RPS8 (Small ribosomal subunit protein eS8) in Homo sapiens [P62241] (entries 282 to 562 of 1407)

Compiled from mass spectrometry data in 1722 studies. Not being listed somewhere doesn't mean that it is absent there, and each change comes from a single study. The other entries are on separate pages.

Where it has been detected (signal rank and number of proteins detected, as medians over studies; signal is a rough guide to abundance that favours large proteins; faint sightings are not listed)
pancreatic stellate cells	rank 130 of 2600 (2 studies, 100 to 160)
A-498 cells	rank 190 of 5300 (2 studies, 110 to 270)
HGEK-16 gingival keratinocytes (Homo sapiens with Aggregatibacter actinomycetemcomitans)	rank 150 of 3300 (1 study)
SK-BR-3 cells	rank 200 of 5600 (3 studies, 110 to 760)
cortical neurons	rank 120 of 2200 (1 study)
HaCaT cells	rank 130 of 2300 (10 studies, middle half 96 to 190)
WM239A cells	rank 220 of 7200 (1 study)
VL-17A cells	rank 210 of 6100 (1 study)
HMC3 cells	rank 240 of 8100 (2 studies, 70 to 410)
patient-derived glioblastoma cells	rank 170 of 4100 (1 study)
C-33 A cells	rank 99 of 1400 (1 study)
limbal epithelial stem cells	rank 170 of 4100 (1 study)
HGEK-16 gingival keratinocytes (Homo sapiens with Aggregatibacter aphrophilus with Aggregatibacter actinomycetemcomitans)	rank 160 of 3300 (1 study)
oral squamous cell carcinoma	rank 180 of 4600 (1 study)
fibroblasts	rank 200 of 5700 (6 studies, 170 to 1100)
CD4+ T cells	rank 190 of 5200 (4 studies, 95 to 380)
HSC-6 cells	rank 150 of 3200 (1 study)
alveolar type 2 epithelial cells	rank 140 of 2600 (1 study)
H4 neuroglioma cells	rank 160 of 3500 (1 study)
embryo	rank 94 of 1200 (1 study)
testicular peritubular cells	rank 140 of 2600 (2 studies, 120 to 160)
SeAx cells	rank 160 of 3500 (1 study)
LM3 cells	rank 200 of 5300 (1 study)
OCI cells	rank 150 of 2900 (1 study)
H1688 cells	rank 130 of 2200 (1 study)
HFF-1 cells (Homo sapiens with Monkeypox virus)	rank 150 of 3000 (1 study)
SNU-387 cells	rank 220 of 6300 (2 studies, 120 to 320)
U2OS cells	rank 200 of 4800 (20 studies, middle half 140 to 300)
A673 cells	rank 220 of 5900 (2 studies, 91 to 340)
UMRC-2 cells	rank 140 of 2400 (1 study)
TIG-3 cells	rank 230 of 6700 (1 study)
MDA-MB-231 cells	rank 180 of 4200 (39 studies, middle half 120 to 310)
OVSAHO cells	rank 200 of 5000 (1 study)
SU.86.86 cells	rank 250 of 7900 (1 study)
low-grade serous ovarian carcinoma cell lines	rank 210 of 5500 (1 study)
stratum corneum	rank 170 of 3500 (1 study)
MRC-5 cells	rank 170 of 3500 (3 studies, 69 to 1200)
AsPC-1 cells	rank 180 of 4000 (3 studies, 150 to 180)
KYSE-270 cells	rank 260 of 8300 (1 study)
germinal vesicle oocytes	rank 220 of 6000 (1 study)
pancreatic tumor epithelium	rank 160 of 3200 (1 study)
Capan-2 cells	rank 140 of 2400 (3 studies, 93 to 210)
bone marrow	rank 180 of 3800 (2 studies, 81 to 280)
low-density neutrophils	rank 170 of 3200 (1 study)
KM12 cells	rank 220 of 5500 (2 studies, 68 to 360)
cytotrophoblast progenitor cells	rank 160 of 2900 (1 study)
umbilical vein endothelial cells	rank 190 of 4100 (6 studies, 71 to 200)
dermal fibroblasts	rank 220 of 5300 (10 studies, middle half 140 to 290)
U-87 MG cells	rank 210 of 5200 (4 studies, 160 to 490)
T-ALL cells	rank 200 of 4800 (2 studies, 60 to 350)
HFE cells	rank 120 of 1700 (1 study)
bone marrow mesenchymal progenitor cells	rank 170 of 3500 (1 study)
peripheral blood AML blasts	rank 220 of 5500 (1 study)
brainstem organoids	rank 160 of 3000 (1 study)
CD3+ T cells	rank 170 of 3100 (1 study)
OCI-AML5 cells	rank 230 of 5900 (1 study)
HPAC cells	rank 150 of 2400 (3 studies, 120 to 490)
PC-3 cells	rank 230 of 5800 (10 studies, middle half 200 to 280)
mature monocyte-derived dendritic cells (Homo sapiens with human herpesvirus 2)	rank 190 of 3800 (1 study)
intrahepatic cholangiocarcinoma cell lines	rank 160 of 2700 (1 study)
KG-1 cells	rank 230 of 6000 (1 study)
SaOS-2 cells	rank 220 of 5400 (2 studies, 160 to 290)
OKF6/TERT1 cells	rank 200 of 4100 (1 study)
Ewing sarcoma xenograft tumors (Homo sapiens with Mus musculus)	rank 230 of 5600 (1 study)
HSMM-C3 cells	rank 200 of 4100 (1 study)
skin fibroblasts	rank 190 of 3900 (10 studies, middle half 120 to 240)
MKN cells	rank 140 of 2200 (1 study)
WM-266-4 cells	rank 150 of 2500 (1 study)
PLB-985 cells	rank 240 of 5900 (1 study)
SD-1 cells	rank 230 of 5700 (1 study)
coronary artery endothelial cells	rank 190 of 3900 (4 studies, 30 to 660)
MDA-MB-468 cells	rank 230 of 5600 (5 studies, 91 to 800)
ovarian tumor	rank 260 of 7300 (3 studies, 240 to 310)
AC16 cells	rank 250 of 6500 (2 studies, 75 to 420)
CFPAC-1 cells	rank 140 of 2200 (2 studies, 140 to 150)
bone marrow mesenchymal stem cells	rank 200 of 4000 (3 studies, 76 to 360)
bone marrow reticulocytes	rank 130 of 1700 (1 study)
NUGC cells	rank 150 of 2200 (1 study)
medulloblastoma tumor	rank 290 of 8300 (1 study)
MNT-1 cells	rank 240 of 5800 (2 studies, 200 to 280)
RPE1 cells	rank 170 of 3000 (6 studies, 58 to 240)
neuroepithelial stem cells	rank 180 of 3200 (1 study)
vertebra	rank 240 of 5700 (1 study)
NCI-H292 cells	rank 140 of 2000 (1 study)
podocytes	rank 160 of 2700 (2 studies, 160 to 170)
craniopharyngioma	rank 190 of 3600 (1 study)
HPAF-II cells	rank 200 of 3800 (2 studies, 160 to 240)
A549 cells (Homo sapiens with Severe acute respiratory syndrome coronavirus 2)	rank 200 of 4100 (4 studies, 120 to 390)
CD8+ T cells	rank 160 of 2400 (4 studies, 56 to 280)
HFF-1 cells (Homo sapiens with Human betaherpesvirus 5)	rank 230 of 5100 (1 study)
HGEK-16 gingival keratinocytes (Homo sapiens with Aggregatibacter aphrophilus)	rank 180 of 3300 (1 study)
22Rv1 cells	rank 230 of 5100 (9 studies, middle half 190 to 330)
LNCaP AI cells	rank 260 of 6700 (1 study)
myotubes	rank 160 of 2500 (3 studies, 90 to 190)
EOL-1 cells	rank 250 of 5900 (1 study)
THP-1 cells (Homo sapiens with Mycobacterium marinum)	rank 180 of 3100 (1 study)
lymph node	rank 150 of 2000 (1 study)
pericytes	rank 260 of 6500 (1 study)
bronchial epithelial cells	rank 200 of 3700 (3 studies, 46 to 440)
ovarian carcinoma	rank 220 of 4400 (1 study)
dental pulp stem cells	rank 220 of 4400 (1 study)
AMO-1 cells	rank 210 of 3900 (2 studies, 120 to 300)
HCC827 cells	rank 220 of 4500 (2 studies, 120 to 330)
DKFZ-BT40 cells	rank 250 of 5600 (1 study)
U-937 cells	rank 230 of 4900 (7 studies, 88 to 450)
luminal progenitor cells	rank 260 of 5800 (1 study)
HepAD38 cells	rank 220 of 4400 (1 study)
stem cell-derived cerebral organoids	rank 250 of 5600 (1 study)
breast cell lines	rank 160 of 2300 (1 study)
OE19 cells	rank 190 of 3200 (1 study)
SIG-M5 cells	rank 260 of 5800 (1 study)
THP-1 macrophages	rank 210 of 4000 (10 studies, middle half 160 to 410)
kidney organoids	rank 210 of 3800 (2 studies, 200 to 220)
Mono-Mac-6 cells	rank 260 of 6000 (1 study)
Ishikawa cells	rank 250 of 5400 (2 studies, 180 to 320)
articular chondrocytes	rank 220 of 4000 (2 studies, 190 to 240)
myoblasts	rank 180 of 2700 (2 studies, 140 to 220)
SKM-1 cells	rank 260 of 6000 (1 study)
monocyte-derived mature dendritic cells	rank 210 of 3900 (1 study)
Caki-1 cells	rank 160 of 2200 (3 studies, 81 to 180)
epidermis	rank 150 of 1900 (5 studies, 120 to 230)
RH36 cells	rank 230 of 4300 (1 study)
CaOV3 cells	rank 250 of 5000 (1 study)
KURAMOCHI cells	rank 250 of 5100 (1 study)
pelvis	rank 260 of 5400 (1 study)
RPMI-8226 cells	rank 240 of 4900 (3 studies, 59 to 330)
regulatory T cells	rank 190 of 3100 (1 study)
OMM2.3 cells	rank 200 of 3300 (1 study)
AML cells	rank 270 of 5800 (4 studies, 42 to 1000)
mature monocyte-derived dendritic cells (Homo sapiens with human herpesvirus 1)	rank 220 of 3800 (1 study)
ReN-derived astrocytes	rank 170 of 2300 (1 study)
WaGa cells (Homo sapiens with Merkel cell polyomavirus)	rank 230 of 4200 (1 study)
cardiac organoids	rank 260 of 5200 (2 studies, 250 to 270)
esophageal epithelium	rank 180 of 2500 (1 study)
NB4 cells	rank 250 of 4900 (2 studies, 230 to 270)
monocyte-derived mature dendritic cells (Homo sapiens with Human alphaherpesvirus 1)	rank 230 of 3900 (1 study)
granulosa cells	rank 230 of 4000 (4 studies, 93 to 1400)
menstrual blood-derived mesenchymal stem cells	rank 130 of 1300 (1 study)
PNT1A cells	rank 260 of 5300 (1 study)
KG-1a cells	rank 280 of 6000 (1 study)
Huh1 cells	rank 280 of 5900 (2 studies, 87 to 480)
ML-2 cells	rank 280 of 5800 (1 study)
mature monocyte-derived dendritic cells	rank 230 of 3800 (1 study)
HEK293T cells (Homo sapiens with Human immunodeficiency virus 2)	rank 110 of 820 (1 study)
monocyte-derived mature dendritic cells (Homo sapiens with Human alphaherpesvirus 2)	rank 230 of 3900 (1 study)
SK-OV-3 cells	rank 220 of 3400 (6 studies, 91 to 360)
skin dermal-epidermal junction	rank 110 of 920 (1 study)
intestinal organoid monolayers (Homo sapiens with microbial community)	rank 300 of 6300 (1 study)
MM6 cells	rank 290 of 5900 (1 study)
UT-7 cells	rank 290 of 5900 (1 study)
A549-ACE2 cells (Homo sapiens with Severe acute respiratory syndrome-related coronavirus)	rank 280 of 5700 (1 study)
organotypic epidermis	rank 310 of 6700 (1 study)
breast tumor	rank 220 of 3200 (9 studies, middle half 140 to 230)
HEL92.1.7 cells	rank 290 of 5800 (1 study)
ME-1 cells	rank 290 of 5800 (1 study)
hESC-derived organoids	rank 320 of 7200 (1 study)
HEK293T cells (Homo sapiens with Human immunodeficiency virus 1)	rank 110 of 800 (1 study)
Calu-3 cells	rank 330 of 7400 (2 studies, 63 to 590)
NCI-H838 cells	rank 210 of 3100 (1 study)
SiHa cells	rank 140 of 1400 (1 study)
conventional CD4+ T cells	rank 210 of 3000 (1 study)
Calu-3 cells (Homo sapiens with Severe acute respiratory syndrome coronavirus 2)	rank 330 of 7400 (4 studies, 64 to 980)
451Lu cells	rank 240 of 4000 (1 study)
osteoblasts	rank 320 of 7100 (1 study)
U1 cells (Homo sapiens with Human immunodeficiency virus 1)	rank 310 of 6400 (1 study)
ileum	rank 230 of 3500 (1 study)
SW1463 cells	rank 360 of 8600 (1 study)
SU-DIPGXIII cells	rank 200 of 2600 (1 study)
Kasumi-1 cells	rank 260 of 4500 (3 studies, 84 to 450)
A549-ACE2 cells	rank 290 of 5700 (3 studies, 190 to 470)
iPSC-derived cardiomyocytes	rank 270 of 4600 (8 studies, middle half 100 to 340)
colorectal tumor	rank 250 of 4000 (5 studies, 74 to 800)
cartilage chondrocytes	rank 220 of 3100 (1 study)
RS4;11 cells	rank 300 of 5800 (1 study)
293T cells	rank 290 of 5400 (2 studies, 160 to 420)
Caco-2 cells (Homo sapiens with Severe acute respiratory syndrome coronavirus 2)	rank 280 of 5100 (4 studies, 150 to 480)
ARPE-19 cells	rank 320 of 6600 (2 studies, 150 to 490)
A549-ACE2 cells (Homo sapiens with Severe acute respiratory syndrome coronavirus 2)	rank 300 of 5700 (3 studies, 230 to 410)
CD8+ T cell clones	rank 220 of 2800 (1 study)
Ewing sarcoma cells	rank 350 of 7300 (1 study)
kidney tubular epithelial cells	rank 390 of 9200 (1 study)
trophoblast stem cells	rank 290 of 5200 (2 studies, 29 to 560)
differentiated neural progenitor cells	rank 320 of 5900 (1 study)
exocrine pancreas parenchyma	rank 200 of 2500 (1 study)
choroid plexus organoids	rank 330 of 6300 (1 study)
bone marrow leukemic blasts	rank 190 of 2200 (1 study)
Caco-2 cells	rank 280 of 4500 (7 studies, 53 to 390)
SCC13 cells	rank 270 of 4400 (1 study)
UPMD2 cells	rank 230 of 3200 (1 study)
maternal-fetal contact region	rank 140 of 1200 (1 study)
T47D cells	rank 270 of 4300 (8 studies, middle half 180 to 690)
bladder cancer cell lines	rank 290 of 4900 (1 study)
frontal lobe	rank 230 of 3000 (1 study)
143B cells	rank 280 of 4500 (1 study)
CuFi-5 cells	rank 260 of 3700 (1 study)
LX-2 cells	rank 360 of 7300 (2 studies, 140 to 590)
2-cell embryo	rank 330 of 6100 (1 study)
ascending colon	rank 200 of 2300 (1 study)
cardiac fibroblasts	rank 240 of 3200 (2 studies, 160 to 320)
bile duct	rank 220 of 2800 (2 studies, 210 to 240)
QH cells	rank 260 of 3500 (1 study)
thyroid gland	rank 270 of 4000 (3 studies, 200 to 790)
KM12L4a cells	rank 320 of 5600 (1 study)
peripheral blood leukocytes	rank 280 of 4100 (1 study)
bone marrow stromal stem cells	rank 270 of 3700 (1 study)
astrocytes	rank 280 of 4000 (3 studies, 120 to 350)
BxPC-3 cells	rank 260 of 3300 (3 studies, 140 to 260)
lung microvascular endothelial cells	rank 300 of 4600 (1 study)
Hs 578T cells	rank 330 of 5600 (2 studies, 140 to 530)
Huh7 cells (Homo sapiens with Severe acute respiratory syndrome coronavirus 2)	rank 340 of 5900 (2 studies, 110 to 570)
iPSC-derived astrocytes (Homo sapiens with JC polyomavirus)	rank 390 of 7600 (1 study)
triple-negative breast cancer cells	rank 210 of 2300 (1 study)
jejunal mucosa	rank 360 of 6400 (1 study)
dermal lymphatic endothelial cells	rank 310 of 4600 (1 study)
HFE145 cells	rank 220 of 2400 (1 study)
ACH-3P cells	rank 230 of 2600 (1 study)
meibomian gland carcinoma cells	rank 280 of 3800 (1 study)
PL-21 cells	rank 350 of 5700 (1 study)
WPMY-1 cells	rank 260 of 3100 (1 study)
skin tumor	rank 270 of 3500 (2 studies, 240 to 310)
iPSC-derived macrophages	rank 310 of 4500 (4 studies, 130 to 780)
MEL202 R625G-DEG cells	rank 410 of 7900 (1 study)
fibroblasts (Homo sapiens with human cytomegalovirus)	rank 380 of 6600 (1 study)
Huh-7 Lunet cells	rank 240 of 2700 (1 study)
LGG275 astrocytoma cells	rank 340 of 5300 (1 study)
COR-L24 cells	rank 430 of 8500 (1 study)
stem cell-derived cardiomyocyte aggregates	rank 300 of 4000 (1 study)
myoblasts (Homo sapiens with Zika virus)	rank 270 of 3300 (1 study)
pelvis bone marrow	rank 350 of 5500 (1 study)
ventricular zone	rank 240 of 2600 (1 study)
tonsil	rank 280 of 3600 (2 studies, 180 to 380)
bone marrow-derived mesenchymal stromal cells	rank 120 of 650 (1 study)
differentiated neurons	rank 270 of 3200 (1 study)
KCNR cells	rank 440 of 8700 (1 study)
NALM-6 cells	rank 430 of 8100 (1 study)
SW480 and SW620 cells	rank 290 of 3700 (1 study)
induced neurons	rank 370 of 5900 (5 studies, 210 to 1600)
TT cells	rank 430 of 8100 (1 study)
tumor interstitial fluid	rank 230 of 2200 (1 study)
92-1 cells	rank 260 of 2900 (1 study)
bone marrow mesenchymal stromal cells	rank 340 of 4800 (2 studies, 300 to 370)
CD4+CCR6+ T cells	rank 340 of 5000 (1 study)
H1792 cells	rank 260 of 2900 (1 study)
iPSC-derived podocytes	rank 280 of 3400 (1 study)
olfactory bulb	rank 280 of 3300 (1 study)
lung tumor	rank 340 of 4700 (5 studies, 180 to 1100)
colon organoids	rank 280 of 3300 (3 studies, 53 to 290)
dentate gyrus	rank 340 of 4900 (1 study)
proximal tubular epithelial cells	rank 390 of 6400 (1 study)
esophagus	rank 260 of 2800 (6 studies, 140 to 550)
iPS cells	rank 290 of 3400 (5 studies, 90 to 410)
prostate cancer cells	rank 340 of 4500 (4 studies, 71 to 410)
Tig120 fibroblasts	rank 290 of 3500 (1 study)
epidermal keratinocytes	rank 270 of 2900 (3 studies, 160 to 480)
293T cells (Homo sapiens with Severe acute respiratory syndrome coronavirus 2)	rank 440 of 7600 (1 study)
cortical plate	rank 250 of 2600 (1 study)
epithelial cells	rank 270 of 2900 (1 study)
PeTa cells	rank 300 of 3700 (1 study)
epidermis of skin equivalent	rank 300 of 3700 (1 study)
TEX cells	rank 420 of 6800 (1 study)
jejunal enterocytes	rank 400 of 6200 (1 study)
prostate tumor xenograft	rank 200 of 1500 (1 study)
monocytes	rank 270 of 2900 (4 studies, 210 to 290)
C-28/I2 cells	rank 310 of 3800 (1 study)
1BR3-hTERT cells	rank 440 of 7400 (1 study)
neuroblastoma cells	rank 200 of 1600 (3 studies, 200 to 220)
DKFZ-BT66 cells	rank 390 of 5700 (1 study)
astrocytes (Homo sapiens with Severe acute respiratory syndrome coronavirus 2)	rank 390 of 5600 (1 study)
glioblastoma tumor	rank 290 of 3100 (1 study)
mammary xenograft tumor (Homo sapiens with Mus musculus)	rank 470 of 8100 (1 study)
SET-2 cells	rank 400 of 5900 (1 study)
monocyte-derived macrophages	rank 340 of 4300 (9 studies, middle half 250 to 420)
giant cell tumor of bone cells	rank 440 of 7000 (1 study)
MOLT-4 cells	rank 400 of 5600 (2 studies, 180 to 610)
intestinal epithelial cell monolayers	rank 390 of 5500 (1 study)
coronary artery smooth muscle cells	rank 320 of 3600 (2 studies)
monocytes (Homo sapiens with Zika virus)	rank 290 of 2800 (1 study)
3D bone model	rank 310 of 3300 (1 study)
HepaRG cells	rank 250 of 2200 (3 studies, 190 to 380)
air-liquid interface bronchial epithelial cultures (Homo sapiens with Rhinovirus C)	rank 240 of 1900 (1 study)
endometrial organoids	rank 180 of 1100 (1 study)